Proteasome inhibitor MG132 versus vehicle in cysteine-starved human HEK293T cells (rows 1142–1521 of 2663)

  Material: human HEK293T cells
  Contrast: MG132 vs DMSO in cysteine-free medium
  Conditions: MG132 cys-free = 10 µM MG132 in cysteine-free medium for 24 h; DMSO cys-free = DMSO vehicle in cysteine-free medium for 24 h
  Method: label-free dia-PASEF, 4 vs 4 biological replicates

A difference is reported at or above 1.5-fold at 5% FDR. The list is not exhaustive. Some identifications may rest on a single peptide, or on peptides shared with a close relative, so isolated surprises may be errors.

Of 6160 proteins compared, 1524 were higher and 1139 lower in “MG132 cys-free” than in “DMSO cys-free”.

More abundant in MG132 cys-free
H3C1/H3-3A/H3-4/…: 2.3-fold; CDCA8: 2.3-fold; COPE: 2.3-fold; MLF1: 2.3-fold; SEC61G: 2.3-fold; STXBP2: 2.3-fold; TCP1: 2.3-fold; CUL2: 2.3-fold; PIP4K2C: 2.3-fold; ANAPC4: 2.3-fold.
NBR1: 2.3-fold; QARS1: 2.3-fold; MRPS26: 2.3-fold; CAPN7: 2.3-fold; ZMAT5: 2.3-fold; MAD2L1: 2.3-fold; EIF2B1: 2.3-fold; GART: 2.3-fold; CDCA5: 2.3-fold; MRTO4: 2.3-fold.
HLTF: 2.2-fold; SEC13: 2.2-fold; CAVIN1: 2.2-fold; LTA4H: 2.2-fold; USP7: 2.2-fold; PRC1: 2.2-fold; RPS18: 2.2-fold; DUSP12: 2.2-fold; EIF3I: 2.2-fold; XPO5: 2.2-fold.
CLN5: 2.2-fold; SUCLA2: 2.2-fold; SF3B6: 2.2-fold; PSMD11: 2.2-fold; TUBB6: 2.2-fold; PGD: 2.2-fold; COPA: 2.2-fold; GINS1: 2.2-fold; DCAF7: 2.2-fold; PLOD3: 2.2-fold.
ARIH2: 2.2-fold; EEF2: 2.2-fold; PLOD2: 2.2-fold; DHFR: 2.2-fold; SLC20A1: 2.2-fold; GPD2: 2.2-fold; YARS2: 2.2-fold; HK1: 2.2-fold; EI24: 2.2-fold; USP1: 2.2-fold.
CTNNAL1: 2.2-fold; POLR2B: 2.2-fold; EIF3K: 2.2-fold; MOB1A/MOB1B: 2.2-fold; TMED2: 2.2-fold; UQCRQ: 2.2-fold; SEC22B: 2.2-fold; CKS2: 2.2-fold; EFHD1: 2.2-fold; TIGAR: 2.2-fold.
FIS1: 2.2-fold; STXBP3: 2.2-fold; DCXR: 2.2-fold; CDC34: 2.2-fold; RAB35: 2.2-fold; DDX56: 2.2-fold; SQSTM1: 2.2-fold; HLA-C: 2.2-fold; PCLAF: 2.2-fold; PRMT5: 2.2-fold.
NFIL3: 2.2-fold; NDUFB9: 2.2-fold; CYRIB: 2.2-fold; ZNF408: 2.2-fold; SIGIRR: 2.2-fold; COG7: 2.2-fold; RRN3: 2.2-fold; YIPF1: 2.2-fold; FERMT2: 2.2-fold; RPSA: 2.2-fold.
TECR: 2.2-fold; AAR2: 2.2-fold; TAF1B: 2.2-fold; XPOT: 2.2-fold; ARF1: 2.2-fold; CUL1: 2.2-fold; GCLC: 2.2-fold; DYNC1H1: 2.2-fold; CCT4: 2.2-fold; SAE1: 2.2-fold.
TSPYL2: 2.2-fold; SINHCAF: 2.2-fold; CBR1: 2.2-fold; MYSM1: 2.2-fold; CYB5R3: 2.2-fold; SNRPN/SNRPB: 2.2-fold; RPL6: 2.2-fold; RAB5B: 2.2-fold; ATP6V1E1: 2.2-fold; EFL1: 2.2-fold.
PRPS2: 2.2-fold; CCT8: 2.2-fold; ATIC: 2.2-fold; ETF1: 2.1-fold; CRABP2: 2.1-fold; ARCN1: 2.1-fold; PITHD1: 2.1-fold; ATP6V1D: 2.1-fold; PYGL: 2.1-fold; GNB1: 2.1-fold.
MRPL13: 2.1-fold; HSPH1: 2.1-fold; LRRC41: 2.1-fold; MAGOHB: 2.1-fold; ZNF324: 2.1-fold; USP15: 2.1-fold; KLF10: 2.1-fold; DPP3: 2.1-fold; SCARB1: 2.1-fold; RPP30: 2.1-fold.
PAFAH1B1: 2.1-fold; ARPC3: 2.1-fold; DPM1: 2.1-fold; ATP6V1A: 2.1-fold; SMARCB1: 2.1-fold; FAM32A: 2.1-fold; KPNA2: 2.1-fold; G6PD: 2.1-fold; LANCL2: 2.1-fold; STX18: 2.1-fold.
BUD23: 2.1-fold; ZNF436: 2.1-fold; KIF20A: 2.1-fold; CAD: 2.1-fold; MMS19: 2.1-fold; POLR2H: 2.1-fold; SREBF2: 2.1-fold; TMED1: 2.1-fold; EPCAM: 2.1-fold; GNPDA1: 2.1-fold.
APOBEC3C: 2.1-fold; RPL3: 2.1-fold; PRKACA: 2.1-fold; FAR1: 2.1-fold; IFNGR1: 2.1-fold; ATP5MF: 2.1-fold; TIMP2: 2.1-fold; DRG1: 2.1-fold; RCC2: 2.1-fold; RAB4A: 2.1-fold.
UBE2T: 2.1-fold; HHEX: 2.1-fold; PIK3R2: 2.1-fold; SOX7: 2.1-fold; CARM1: 2.1-fold; SNRPE: 2.1-fold; DDOST: 2.1-fold; MPZL1: 2.1-fold; HSP90AB1: 2.1-fold; KDM7A: 2.1-fold.
TAF9: 2.1-fold; ARF6: 2.1-fold; DHRS4: 2.1-fold; NCBP1: 2.1-fold; IDH3B: 2.1-fold; MXI1: 2.1-fold; RNF11: 2.1-fold; RAN: 2.1-fold; RPL27: 2.1-fold; AP1B1: 2.1-fold.
NSDHL: 2.1-fold; TBX2: 2.1-fold; KIFBP: 2.1-fold; MTSS2: 2.1-fold; RTN3: 2.1-fold; E2F3: 2.1-fold; HLA-B: 2.1-fold; ARF5: 2.1-fold; LDHA: 2.1-fold; CCT7: 2.1-fold.
CDK6: 2.1-fold; CNP: 2.1-fold; SGO1: 2.1-fold; RMND5A: 2.1-fold; PLPP3: 2.1-fold; IBA57: 2.1-fold; RPL10: 2.1-fold; VKORC1L1: 2.1-fold; MORN2: 2.1-fold; RPS17: 2.1-fold.

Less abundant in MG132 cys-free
DUT: 1.8-fold; ZNF706: 1.8-fold; RECQL4: 1.8-fold; RCN2: 1.8-fold; TP53BP1: 1.8-fold; SBNO1: 1.8-fold; EWSR1: 1.8-fold; SLTM: 1.8-fold; TPPP: 1.8-fold; SAFB: 1.8-fold; MORC3: 1.8-fold; GOLGA3: 1.8-fold; ARFGAP3: 1.8-fold; ZSCAN30: 1.8-fold; ATXN3: 1.8-fold; GLI2: 1.8-fold; PARG: 1.8-fold; GTF3A: 1.8-fold; KHNYN: 1.8-fold; NUCB2: 1.8-fold; IRF2: 1.8-fold; PLBD2: 1.8-fold; NDUFV3: 1.8-fold; BOLA3: 1.8-fold; DCAF5: 1.8-fold; CZIB: 1.8-fold.
PFDN2: 1.8-fold; ARID1B: 1.8-fold; BPTF: 1.8-fold; SLK: 1.8-fold; NUDCD2: 1.8-fold; CDC40: 1.8-fold; ATF2: 1.8-fold; COX5B: 1.8-fold; Uncharacterized protein FLJ45252 (Q6ZSR9): 1.8-fold; SUGP2: 1.8-fold; NR3C1: 1.8-fold; EPB41L2: 1.8-fold; NCOR1: 1.8-fold; OPTN: 1.8-fold; NCOA5: 1.8-fold; PDZD8: 1.8-fold; NEK4: 1.8-fold; MDK: 1.8-fold; PPFIA1: 1.8-fold; NENF: 1.8-fold; UBE2L3: 1.8-fold; VCPIP1: 1.8-fold; GAREM1: 1.8-fold; ZNF462: 1.8-fold; ALYREF: 1.8-fold; SSNA1: 1.8-fold.
MAP7D2: 1.8-fold; VPS37C: 1.8-fold; ADGRL2: 1.8-fold; INF2: 1.8-fold; DOCK1: 1.8-fold; CABP7: 1.8-fold; MPHOSPH8: 1.8-fold; ARLN: 1.8-fold; LIAT1: 1.8-fold; ZCCHC9: 1.8-fold; JMY: 1.8-fold; ENY2: 1.8-fold; SAFB2: 1.8-fold; MCRIP1: 1.8-fold; SLC39A10: 1.8-fold; MIA3: 1.8-fold; DFFA: 1.8-fold; CEP128: 1.8-fold; DCLRE1A: 1.8-fold; PCSK1N: 1.8-fold; PLEKHA7: 1.8-fold; TOM1: 1.8-fold; TFDP1: 1.8-fold; PLPP6: 1.8-fold; ZC2HC1A: 1.8-fold; EYA3: 1.8-fold.
CEBPZ: 1.8-fold; H1-3: 1.8-fold; FAM120A: 1.8-fold; PRP4K: 1.8-fold; BAG4: 1.8-fold; SET: 1.7-fold; SRSF1: 1.7-fold; CDK13: 1.7-fold; ALCAM: 1.7-fold; PPP1R11: 1.7-fold; SOX2: 1.7-fold; CABLES1: 1.7-fold; FNBP4: 1.7-fold; EHMT2: 1.7-fold; MRPL49: 1.7-fold; ARHGEF6: 1.7-fold; RRP15: 1.7-fold; ZFAND2B: 1.7-fold; TUB: 1.7-fold; E4F1: 1.7-fold; AAK1: 1.7-fold; MRTFB: 1.7-fold; NUMA1: 1.7-fold; EEF1B2: 1.7-fold; SNX9: 1.7-fold; MTPN: 1.7-fold.
RBM33: 1.7-fold; CROCC: 1.7-fold; HOOK2: 1.7-fold; MRPS12: 1.7-fold; CLMN: 1.7-fold; PIKFYVE: 1.7-fold; SPPL2A: 1.7-fold; BUD13: 1.7-fold; SIN3A: 1.7-fold; RNASEH2C: 1.7-fold; NASP: 1.7-fold; NHSL3: 1.7-fold; SYNE1: 1.7-fold; CHAMP1: 1.7-fold; NCOR2: 1.7-fold; THRAP3: 1.7-fold; NEMF: 1.7-fold; RPP25: 1.7-fold; EPS15L1: 1.7-fold; HOXC10: 1.7-fold; HELQ: 1.7-fold; UBAP2L: 1.7-fold; RPRD2: 1.7-fold; NHP2: 1.7-fold; DYNC2I1: 1.7-fold; PROSER1: 1.7-fold.
CNPY4: 1.7-fold; CWF19L2: 1.7-fold; CNBP: 1.7-fold; COA6: 1.7-fold; MPHOSPH6: 1.7-fold; KDM3B: 1.7-fold; DENND4C: 1.7-fold; PTK7: 1.7-fold; CHCHD4: 1.7-fold; CBX5: 1.7-fold; POLD3: 1.7-fold; PPFIA3: 1.7-fold; MEIS3P2: 1.7-fold; CBX3: 1.7-fold; S100A13: 1.7-fold; NFIX: 1.7-fold; NES: 1.7-fold; CDC26: 1.7-fold; MLLT3: 1.7-fold; MAP1S: 1.7-fold; TIMM9: 1.7-fold; FUBP1: 1.7-fold; ERC1: 1.7-fold; CECR2: 1.7-fold; RBSN: 1.7-fold; EIF4ENIF1: 1.7-fold.
PEX5: 1.7-fold; PALM2AKAP2: 1.7-fold; CAMK2G: 1.7-fold; TBL1Y: 1.7-fold; FKBP1A: 1.7-fold; SP1: 1.7-fold; FAM168A: 1.7-fold; NCOA6: 1.7-fold; SERPINI1: 1.7-fold; WASL: 1.7-fold; RSBN1L: 1.7-fold; NHERF1: 1.7-fold; RCN1: 1.7-fold; SEC24B: 1.7-fold; MAP7D3: 1.7-fold; RMI2: 1.7-fold; F11R: 1.7-fold; PRKCSH: 1.7-fold; TAF15: 1.7-fold; PPP1R12B: 1.7-fold; C1orf122: 1.7-fold; SRGAP2: 1.7-fold; LAMTOR5: 1.7-fold; EHMT1: 1.7-fold; MRPL32: 1.7-fold; NCL: 1.7-fold.
ZRANB2: 1.7-fold; HAUS6: 1.7-fold; DMD: 1.7-fold; TMPO: 1.7-fold; CRTC2: 1.7-fold; STOX2: 1.7-fold; RPAP1: 1.7-fold; SPC24: 1.7-fold.